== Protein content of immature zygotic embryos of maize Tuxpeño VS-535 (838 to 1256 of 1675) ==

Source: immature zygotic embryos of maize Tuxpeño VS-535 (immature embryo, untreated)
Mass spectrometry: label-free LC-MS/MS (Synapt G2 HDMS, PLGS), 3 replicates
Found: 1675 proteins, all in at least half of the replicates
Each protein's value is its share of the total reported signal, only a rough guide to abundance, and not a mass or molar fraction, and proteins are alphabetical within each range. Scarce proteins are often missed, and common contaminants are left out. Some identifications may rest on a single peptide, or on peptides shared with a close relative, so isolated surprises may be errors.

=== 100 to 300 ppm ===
11S2 (11S globulin seed storage protein 2); A0A1D6Q8J0 (Pyrophosphate--fructose 6-phosphate 1-phosphotransferase subunit alpha); A0A1X7YHE3 (AAA domain-containing protein); A0A1X7YIG0 (Uncharacterized protein); A0A1X7YIM9 (Uncharacterized protein); A0A4Y2 (Malic enzyme); ACT1 (Actin-1); ADH2 (Alcohol dehydrogenase 2); ADK2_1 (Adenosine kinase 2); AGP2 (Glucose-1-phosphate adenylyltransferase large subunit 2_ chloroplastic/amyloplastic); ARF1 (ADP-ribosylation factor); ARF1_0 (ADP-ribosylation factor 1); ARF1_4 (ADP-ribosylation factor 1); ARF1_5 (ADP-ribosylation factor); ARF1_7 (ADP-ribosylation factor 1); ARF_6 (ADP-ribosylation factor 2); At2g18540 (Vicilin-like seed storage protein); ATPA_1 (ATP synthase subunit alpha_ mitochondrial); atpB_1 (ATP synthase subunit beta_ chloroplastic); B4F820 (Triosephosphate isomerase, chloroplastic); B4F8E0 (CCT-beta); B4F8W3 (Phosphoenolpyruvate carboxylase); B4FBF4 (Serine hydroxymethyltransferase); B4FCE2 (Triosephosphate isomerase, chloroplastic); B4FDF4 (Triosephosphate isomerase, chloroplastic); B4FFF0 (Glycos_transf_1 domain-containing protein); B4FHJ9 (Elongation factor 1-alpha).
B4FIT6 (aconitate hydratase); B4FMP8 (Cupin type-1 domain-containing protein); B4FN29 (Tubulin_C domain-containing protein); B4FNQ0 (BSD domain-containing protein); B4FS78 (Pyruvate kinase); B4FUE7 (S-adenosylmethionine synthase); B4FUL9 (Glycos_transf_1 domain-containing protein); B4FV58 (Fructose-bisphosphate aldolase); B4FWQ0 (Dihydrolipoamide acetyltransferase component of pyruvate dehydrogenase complex); B4G0U4 (pyruvate decarboxylase); B4G0Z7 (Uncharacterized protein); B4G1E1 (Actin-1); B6SGC4 (Histone H2A); B6SI83 (40S ribosomal protein S5); B6SID8 (Translationally-controlled tumor protein); B6SQU6 (60S ribosomal protein L9); B6STH5 (Phosphoglycerate kinase); B6SXK0 (Pyruvate decarboxylase isozyme 1); B6T0P6 (Histone H2A); B6T1Y8 (40S ribosomal protein S27a); B6T2E7 (ADP-ribosylation factor 1); B6T3E9 (Histone H2A); B6T3F2 (Histone H2A); B6T7J7 (Serine hydroxymethyltransferase); B6T7Z4 (60S ribosomal protein L9); B6T8A3 (3-oxoacyl-reductase); B6T8T5 (3-oxoacyl-reductase).
B6T9B3 (2-cys peroxiredoxin BAS1); B6T9G3 (Alpha-1_4-glucan-protein synthase 1); B6TBY8 (UDP-glucose 6-dehydrogenase); B6TDA9 (2-cys peroxiredoxin BAS1); B6TE31 (40S ribosomal protein S7); B6TFX9 (Legumin-like protein); B6THG9 (60S ribosomal protein L5-1); B6TII5 (Pyruvate kinase); B6TJV4 (14-3-3-like protein A); B6TPH0 (Lactoylglutathione lyase); B6TS73 (60S ribosomal protein L9); B6TSQ9 (Aspartic proteinase oryzasin-1); B6TSR0 (60S ribosomal protein L9); B6TX10 (6-phosphogluconate dehydrogenase_ decarboxylating); B6TY15 (Histone H2B.1); B6TYP7 (60S ribosomal protein L5-1); B6U2K4 (Histone H2B.1); B6U5W4 (Histone H2A); B6U634 (40S ribosomal protein S3-3); B6UE05 (60S ribosomal protein L7a); B6UE22 (Translationally-controlled tumor protein); B6UG30 (Triosephosphate isomerase); B6UGG5 (Heat shock 70 kDa protein); B6UGL6 (40S ribosomal protein S5); B6UGN9 (Oleosin); B6UGR9 (60S ribosomal protein L10-3); B7ZYP5 (UDP-glucose 6-dehydrogenase).
B7ZZJ0 (3-oxoacyl-[acyl-carrier-protein] synthase); B8A052 (Tubulin_C domain-containing protein); BAS1_0 (2-Cys peroxiredoxin BAS1_ chloroplastic); BX6 (DIBOA-glucoside dioxygenase BX6); C0HE21 (KH type-2 domain-containing protein); C0HJ33 (dihydrolipoyl dehydrogenase); C0P4F7 (KH type-2 domain-containing protein); C0PB04 (Ribosomal_S7 domain-containing protein); C0PB80 (Chaperonin CPN60-2 mitochondrial); C0PBG2 (Uncharacterized protein); C0PCC4 (Ribosomal_S5_C domain-containing protein); C0PDB0 (Phosphoglycerate kinase); C0PFG2 (Tubulin_C domain-containing protein); C0PGK5 (Uncharacterized protein); C0PJT9 (3-oxoacyl-[acyl-carrier-protein] reductase); C0PKE2 (2-Hacid_dh domain-containing protein); C0PL33 (6-phosphogluconate dehydrogenase_ decarboxylating); C0PLF0 (Protein disulfide-isomerase); C0PM61 (Ribosomal_S3_C domain-containing protein); C4J0Z7 (Uncharacterized protein); C4J1W2 (Malic enzyme); C4J7P1 (Stress-related protein); C4J880 (S5 DRBM domain-containing protein); C4J8Y5 (ADP-ribosylation factor); C4J938 (Ribosomal_L16 domain-containing protein); C4J988 (40S ribosomal protein S3a); C5IHE4 (Pyruvate_ phosphate dikinase).
CAPP1 (Phosphoenolpyruvate carboxylase_ housekeeping isozyme); CCT4_0 (T-complex protein 1 subunit delta); CCT4_1 (T-complex protein 1 subunit delta); CDC48D_1 (Cell division control protein 48 D); CDKF-2_26 (Putative cyclin-dependent kinase F-2); CKX7_1 (Cytokinin dehydrogenase 7); CLPB1 (Chaperone protein ClpB1); CYTMDH (Malate dehydrogenase); D2DMN0 (QM-like protein); EF1A_0 (Elongation factor 1-alpha); EF2 (Elongation factor 2); ENO1_7 (Enolase 1); FBA3_0 (Fructose-bisphosphate aldolase 3_ chloroplastic); FDH_1 (Alcohol dehydrogenase class-3); FKBP70_0 (Peptidylprolyl isomerase); G6PGH1_0 (6-phosphogluconate dehydrogenase_ decarboxylating); GAPCP1_4 (Glyceraldehyde-3-phosphate dehydrogenase GAPCP1_ chloroplastic); GF14A_0 (14-3-3-like protein GF14-A); GF14C_1 (14-3-3-like protein GF14-C); GF14C_4 (14-3-3-like protein GF14-C); GF14D_5 (14-3-3-like protein GF14-D); GLYI-11_3 (Lactoylglutathione lyase); HSP101 (Heat shock protein HSP101); HSP70-10_0 (Heat shock protein 10_ mitochondrial); hsp70-5 (Heat shock protein 70 kDa); HSP70_1 (Heat shock protein); HSP70_9 (Heat shock cognate protein).
HSP7M_0 (Heat shock protein_ mitochondrial); HSP90-6_0 (Heat shock protein 90-6_ mitochondrial); INO1_7 (Inositol-3-phosphate synthase); KAS12_1 (3-oxoacyl-[acyl-carrier-protein] synthase I_ chloroplastic); KPYG_1 (Pyruvate kinase); LECRK91_0 (L-type lectin-domain containing receptor kinase IX.1); LOC100037751 (Alpha tubulin1); LOC100191222 (Triosephosphate isomerase); LOC100191456 (T-complex protein 1 subunit delta); LOC100192516 (60S ribosomal protein L3-1); LOC100193000 (Triose phosphate isomerase2); LOC100193240 (40S ribosomal protein S5-2); LOC100193244 (Pyruvate kinase); LOC100193398 (Superoxide dismutase); LOC100194112 (40S ribosomal protein S3-1); LOC100216623 (ADP-ribosylation factor A1B); LOC100216970 (60S ribosomal protein L12-3); LOC100273645 (60S ribosomal protein L13); LOC100273753 (Histone H2A); LOC100273990 (Pyruvate kinase); LOC100274506 (3-oxoacyl-[acyl-carrier-protein] reductase chloroplastic); LOC100279549 (UDP-glucose 6-dehydrogenase); LOC100280449 (Pyrophosphate--fructose 6-phosphate 1-phosphotransferase subunit alpha); LOC100282167 (Fibrillarin-2); LOC100282222 (Polyubiquitin 2); LOC100282254 (60S ribosomal protein L13); LOC100282399 (Aspartic proteinase A1).
LOC100282418 (60S ribosomal protein L7a); LOC100282671 (T-complex protein 1 subunit epsilon); LOC100282739 (ADP-ribosylation factor); LOC100282847 (UDP-glucose 6-dehydrogenase); LOC100283140 (14-3-3-like protein); LOC100283215 (14-3-3-like protein A); LOC100283417 (Peptidylprolyl isomerase); LOC100283546 (Proteasome subunit alpha type); LOC100284103 (Pyruvate dehydrogenase E1 component subunit beta); LOC100286003 (Heat shock protein 90-6 mitochondrial); LOC100286371 (60S ribosomal protein L13); LOC100304277 (Aconitate hydratase); LOC100304315 (Aconitate hydratase); LOC100381287 (Histone H3); LOC100381466 (Putative elongation factor 1-gamma 2); LOC100382295 (UTP--glucose-1-phosphate uridylyltransferase); LOC100383062 (40S ribosomal protein S2-1); LOC100384708 (Phosphoenolpyruvate carboxylase 3); LOC101027258 (60S ribosomal protein L3); LOC103504712 (Histone H2A); LOC103626513 (Translationally-controlled tumor protein); LOC103633247 (Ubiquitin fusion protein); LOC103639475 (Vicilin-like seed storage protein); LOC103650892 (60S ribosomal protein L5-1 homolog a); LOC541699 (6-phosphogluconate dehydrogenase_ decarboxylating); LOC541780 (Chaperone protein ClpB1); LOC541818 (Mitochondrial prohibitin complex protein 2).
LOC542115 (Lactoylglutathione lyase); LOC542376 (pyruvate decarboxylase); LOC542438 (Cysteine synthase); LOC542737 (Glucose-1-phosphate adenylyltransferase); LOC542764 (Superoxide dismutase); LOC778431 (Delta-1-pyrroline-5-carboxylate synthase); LPD1_0 (Dihydrolipoyl dehydrogenase 1_ chloroplastic); ME6_1 (Malic enzyme); ME6_4 (Malic enzyme); MED36A_0 (Mediator of RNA polymerase II transcription subunit 36a); NUP93A (Nuclear pore complex protein NUP93A); O81249 (Globulin-1); OLE18_0 (Oleosin); Os02g0220500_0 (Elongation factor 1-gamma 2); Os03g0743400_9 (Histone H2A); Os05g0567100_4 (Aspartic proteinase oryzasin-1); Os05g0567100_5 (Aspartic proteinase oryzasin-1); Os11g0148500_0 (Pyruvate kinase); Os11g0148500_1 (Pyruvate kinase); Os12g0616900_0 (Pyruvate dehydrogenase E1 component subunit beta); Os12g0616900_1 (Pyruvate dehydrogenase E1 component subunit beta); P80608 (Cysteine synthase); PDC1 (Pyruvate decarboxylase 1); pdh1 (6-phosphogluconate dehydrogenase_ decarboxylating); PDIL1-2 (Protein disulfide-isomerase); PDI_3 (Protein disulfide-isomerase); PEP4 (Phosphoenolpyruvate carboxylase 2).
PHB1 (Prohibitin); PHB4 (Prohibitin); pif1_72 (ATP-dependent DNA helicase); PMGI_0 (2_3-bisphosphoglycerate-independent phosphoglycerate mutase); PMGI_1 (2_3-bisphosphoglycerate-independent phosphoglycerate mutase); PMGI_5 (2_3-bisphosphoglycerate-independent phosphoglycerate mutase); Q6B7Q9 (RuBisCo subunit binding-protein beta subunit); Q8L5H0 (Sucrose synthase); Q8W000 (Malic enzyme); Q8W530 (S-adenosyl-L-homocysteine hydrolase); Q93WS3 (Sucrose synthase); Q93XD0 (Malate dehydrogenase); Q94FF0 (Globulin 1); Q94FF1 (Globulin 1); Q94FF4 (Globulin 1); Q9S9H1 (FUSICOCCIN receptor 30 kDa protein); RAN1_1 (GTP-binding nuclear protein); RH2 (Putative RH2 protein); RPL10 (Large ribosomal subunit protein uL16); RPL12A (60S ribosomal protein L12-1); RPL12_4 (60S ribosomal protein L12); RPL12_5 (60S ribosomal protein L12); RPL12_6 (60S ribosomal protein L12); RPL6_3 (60S ribosomal protein L6); RPL6_4 (60S ribosomal protein L6); RPL7A-2_1 (60S ribosomal protein L7a-2); RPL9_0 (60S ribosomal protein L9).
RPL9_1 (60S ribosomal protein L9); RPS27AA (Ubiquitin-40S ribosomal protein S27a-1); RPS2D_0 (40S ribosomal protein S2-4); RPS3C_1 (40S ribosomal protein S3-3); RPS4 (Small ribosomal subunit protein eS4); RPS4_30 (40S ribosomal protein S4); RPS4_39 (40S ribosomal protein S4); RPS5B (40S ribosomal protein S5-2); RUB2_0 (Ubiquitin-NEDD8-like protein RUB2); SHM4_0 (Serine hydroxymethyltransferase); SODA.1 (Superoxide dismutase [Mn] 3.2, mitochondrial); SODA.3 (Superoxide dismutase [Mn] 3.4, mitochondrial); TCTP (Translationally-controlled tumor protein homolog); TCTP_1 (Translationally-controlled tumor); TH254 (Histone H2A); TIF5A (Eukaryotic translation initiation factor 5A); TPIC_0 (Triosephosphate isomerase_ chloroplastic); TPIC_4 (Triosephosphate isomerase_ chloroplastic); TPI_4 (Triosephosphate isomerase_ cytosolic); TUBA5_1 (Tubulin alpha chain); TUBB2_3 (Tubulin beta chain); TUBB2_4 (Tubulin beta chain); TUBB3_1 (Tubulin beta-3 chain); TUBB6_0 (Tubulin beta-6 chain); TUBB7_0 (Tubulin beta chain); TUBB7_1 (Tubulin beta chain); TUBB7_2 (Tubulin beta chain).
UAM3_0 (UDP-arabinopyranose mutase 3); UAM3_2 (ATP-dependent DNA helicase); Ub-CEP52-2_0 (Ubiquitin-60S ribosomal protein L40-2); Ub-CEP52-2_2 (Ubiquitin-60S ribosomal protein L40-2); Ub-CEP52-2_3 (Ubiquitin-60S ribosomal protein L40-2); UBC24_2 (Putative ubiquitin-conjugating enzyme E2 24); UBF9 (Ubiquitin-ribosomal protein eS31 fusion protein); UBF9_1 (Ubiquitin-40S ribosomal protein S27a); UGD5_0 (UDP-glucose 6-dehydrogenase); UGD5_1 (UDP-glucose 6-dehydrogenase 5); UGPA_2 (UTP--glucose-1-phosphate uridylyltransferase); UGPA_3 (UTP--glucose-1-phosphate uridylyltransferase); UGPA_5 (UTP--glucose-1-phosphate uridylyltransferase); W6A1M7 (Myosin); XI-K_2 (Myosin-17); YPTM2_1 (GTP-binding protein YPTM2); ZEAMMB73_Zm00001d001831 (Pyruvate kinase); ZEAMMB73_Zm00001d003683 (60S ribosomal protein L3-1); ZEAMMB73_Zm00001d004042 (3-oxoacyl-[acyl-carrier-protein] reductase chloroplastic); ZEAMMB73_Zm00001d004171 (Transketolase-1 chloroplastic); ZEAMMB73_Zm00001d006036 (Heat shock 70 kDa protein 9 mitochondrial); ZEAMMB73_Zm00001d006403 (ATP synthase subunit beta); ZEAMMB73_Zm00001d006760 (Eukaryotic translation initiation factor 5A); ZEAMMB73_Zm00001d007301 (Protein disulfide-isomerase); ZEAMMB73_Zm00001d007818 (40S ribosomal protein S8); ZEAMMB73_Zm00001d007932 (Putative disease resistance protein); ZEAMMB73_Zm00001d008369 (Putative TCP-1/cpn60 chaperonin family protein).
ZEAMMB73_Zm00001d008387 (40S ribosomal protein S5); ZEAMMB73_Zm00001d009127 (ATP-citrate synthase beta chain protein 2); ZEAMMB73_Zm00001d009212 (Dihydrolipoyl dehydrogenase); ZEAMMB73_Zm00001d009594 (Aspartic proteinase A1); ZEAMMB73_Zm00001d009835 (Triosephosphate isomerase cytosolic); ZEAMMB73_Zm00001d011048 (ULP_PROTEASE domain-containing protein); ZEAMMB73_Zm00001d011129 (Tubulin alpha chain); ZEAMMB73_Zm00001d011328 (GTP-binding nuclear protein); ZEAMMB73_Zm00001d011713 (Myosin family protein with Dil domain); ZEAMMB73_Zm00001d012161 (60S ribosomal protein L5-1 homolog b); ZEAMMB73_Zm00001d012537 (ADP-ribosylation factor A1F); ZEAMMB73_Zm00001d012702 (Phosphoenolpyruvate carboxylase 3); ZEAMMB73_Zm00001d012878 (40S ribosomal protein S4); ZEAMMB73_Zm00001d013007 (ADP-ribosylation factor homolog1); ZEAMMB73_Zm00001d013751 (UDP-arabinopyranose mutase 3); ZEAMMB73_Zm00001d013777 (Myb-like domain-containing protein); ZEAMMB73_Zm00001d014954 (Translationally controlled tumor1); ZEAMMB73_Zm00001d014957 (Translationally-controlled tumor protein-like protein); ZEAMMB73_Zm00001d015348 (Tubulin beta chain); ZEAMMB73_Zm00001d015426 (V-type proton ATPase catalytic subunit A); ZEAMMB73_Zm00001d016358 (Putative elongation factor 1-gamma 2); ZEAMMB73_Zm00001d016640 (Ribonuclease); ZEAMMB73_Zm00001d017456 (Ypt homolog4); ZEAMMB73_Zm00001d017830 (Pyrophosphate--fructose 6-phosphate 1-phosphotransferase subunit alpha 2); ZEAMMB73_Zm00001d018468 (S-(hydroxymethyl)glutathione dehydrogenase); ZEAMMB73_Zm00001d018542 (DEAD-box ATP-dependent RNA helicase 34); ZEAMMB73_Zm00001d018961 (Pyruvate kinase).
ZEAMMB73_Zm00001d019191 (ADP-ribosylation factor A1F); ZEAMMB73_Zm00001d020057 (Phosphoenolpyruvate carboxylase3); ZEAMMB73_Zm00001d020511 (Ubiquitin-NEDD8-like protein RUB1); ZEAMMB73_Zm00001d022085 (UDP-arabinopyranose mutase 3); ZEAMMB73_Zm00001d022516 (Stress responsive protein); ZEAMMB73_Zm00001d023379 (Pyruvate kinase); ZEAMMB73_Zm00001d023601 (Inositol-3-phosphate synthase isozyme 1); ZEAMMB73_Zm00001d024245 (Glyoxylase1); ZEAMMB73_Zm00001d024998 (Acetyl-coenzyme A carboxylase1); ZEAMMB73_Zm00001d026619 (Pyruvate kinase); ZEAMMB73_Zm00001d026623 (Tubulin beta-7 chain); ZEAMMB73_Zm00001d027295 (Tubulin beta chain); ZEAMMB73_Zm00001d027558 (Aconitate hydratase 1); ZEAMMB73_Zm00001d027688 (Proteasome subunit alpha type); ZEAMMB73_Zm00001d028117 (40S ribosomal protein S3a-2); ZEAMMB73_Zm00001d028525 (ATP-dependent DNA helicase); ZEAMMB73_Zm00001d029307 (Triosephosphate isomerase cytosolic); ZEAMMB73_Zm00001d030020 (Pyruvate kinase); ZEAMMB73_Zm00001d030114 (60S ribosomal protein L7-2); ZEAMMB73_Zm00001d030698 (Uncharacterized protein); ZEAMMB73_Zm00001d031136 (Cysteine synthase2); ZEAMMB73_Zm00001d031569 (Peptidylprolyl isomerase); ZEAMMB73_Zm00001d031640 (60S ribosomal protein L7a-1); ZEAMMB73_Zm00001d032224 (Dihydrolipoamide acetyltransferase component of pyruvate dehydrogenase complex); ZEAMMB73_Zm00001d033128 (60S ribosomal protein L10-3); ZEAMMB73_Zm00001d033237 (Uncharacterized conserved protein UCP031088 alpha/beta hydrolase); ZEAMMB73_Zm00001d033822 (Histone H2A).
ZEAMMB73_Zm00001d034022 (Tubulin beta chain); ZEAMMB73_Zm00001d035617 (Histone H2A); ZEAMMB73_Zm00001d035618 (Histone H2A); ZEAMMB73_Zm00001d035901 (60S ribosomal protein L9); ZEAMMB73_Zm00001d036492 (Tubulin alpha chain); ZEAMMB73_Zm00001d036866 (Inositol-3-phosphate synthase isozyme 1); ZEAMMB73_Zm00001d037152 (Enolase_N domain-containing protein); ZEAMMB73_Zm00001d038579 (Phosphoglycerate kinase); ZEAMMB73_Zm00001d038649 (14-3-3-like protein GF14 nu); ZEAMMB73_Zm00001d039043 (Aspartic proteinase A1); ZEAMMB73_Zm00001d039131 (ADP glucose pyrophosphorylase2); ZEAMMB73_Zm00001d040584 (ATP-dependent DNA helicase); ZEAMMB73_Zm00001d040704 (ATP-dependent DNA helicase); ZEAMMB73_Zm00001d041457 (40S ribosomal protein S8); ZEAMMB73_Zm00001d041568 (60S ribosomal protein L2); ZEAMMB73_Zm00001d041719 (Heat shock protein 90-6 mitochondrial); ZEAMMB73_Zm00001d041756 (60S ribosomal protein L6); ZEAMMB73_Zm00001d042323 (40S ribosomal protein S7); ZEAMMB73_Zm00001d044246 (Histone H2A); ZEAMMB73_Zm00001d044523 (ATP-dependent DNA helicase); ZEAMMB73_Zm00001d045004 (LL-diaminopimelate aminotransferase chloroplastic); ZEAMMB73_Zm00001d045027 (3-oxoacyl-[acyl-carrier-protein] synthase I chloroplastic); ZEAMMB73_Zm00001d045455 (Inositol-3-phosphate synthase isozyme 1); ZEAMMB73_Zm00001d045577 (60S ribosomal protein L9-1); ZEAMMB73_Zm00001d046352 (Elongation factor 1-gamma 3); ZEAMMB73_Zm00001d046996 (Tubulin beta chain); ZEAMMB73_Zm00001d047054 (Pyruvate kinase).
ZEAMMB73_Zm00001d048176 (Vicilin-like seed storage protein); ZEAMMB73_Zm00001d048253 (40S ribosomal protein Sa-1); ZEAMMB73_Zm00001d048256 (40S ribosomal protein Sa-1); ZEAMMB73_Zm00001d048346 (Acidic ribosomal protein P40); ZEAMMB73_Zm00001d048358 (Aconitate hydratase); ZEAMMB73_Zm00001d048634 (DIBOA-glucoside dioxygenase BX6); ZEAMMB73_Zm00001d048687 (Heat shock 70 kDa protein 3); ZEAMMB73_Zm00001d049059 (Alcohol dehydrogenase 2); ZEAMMB73_Zm00001d049187 (6-phosphogluconate dehydrogenase_ decarboxylating); ZEAMMB73_Zm00001d049234 (Serine hydroxymethyltransferase); ZEAMMB73_Zm00001d049863 (Tubulin domain-containing protein); ZEAMMB73_Zm00001d049942 (40S ribosomal protein S8); ZEAMMB73_Zm00001d050383 (Dihydrolipoamide acetyltransferase component of pyruvate dehydrogenase complex); ZEAMMB73_Zm00001d050666 (2-Cys peroxiredoxin BAS1 chloroplastic); ZEAMMB73_Zm00001d050924 (40S ribosomal protein S8); ZEAMMB73_Zm00001d051629 (Pyrophosphate--fructose 6-phosphate 1-phosphotransferase subunit alpha 2); ZEAMMB73_Zm00001d051885 (ATG8-interacting protein 1); ZEAMMB73_Zm00001d052494 (Pyruvate kinase); ZEAMMB73_Zm00001d052796 (14-3-3-like protein A); Zm00014a_001076 (Dihydrolipoamide acetyltransferase component of pyruvate dehydrogenase complex); Zm00014a_001364 (T-complex protein 1 subunit beta); Zm00014a_005139 (60S ribosomal protein L7-4); Zm00014a_006692 (40S ribosomal protein S7); Zm00014a_008654 (Pyruvate kinase); Zm00014a_008725 (Triosephosphate isomerase_ cytosolic); Zm00014a_012289 (Delta-1-pyrroline-5-carboxylate synthase); Zm00014a_013916 (Aconitate hydratase).
Zm00014a_014266 (ATP-citrate synthase beta chain protein 1); Zm00014a_014851 (Putative aconitate hydratase_ cytoplasmic); Zm00014a_015566 (Dihydrolipoamide acetyltransferase component of pyruvate dehydrogenase complex); Zm00014a_017297 (Pyruvate kinase); Zm00014a_017402 (Inositol-3-phosphate synthase); Zm00014a_018431 (Eukaryotic translation initiation factor 5A); Zm00014a_024412 (60S ribosomal protein L13); Zm00014a_027361 (60S ribosomal protein L3); Zm00014a_030509 (Inositol-3-phosphate synthase); Zm00014a_034827 (60S ribosomal protein L3); Zm00014a_037411 (Cysteine synthase); Zm00014a_041938 (Uncharacterized protein); Zm00014a_043223 (Pyruvate kinase); Zm00014a_044712 (Ribonuclease TUDOR 1).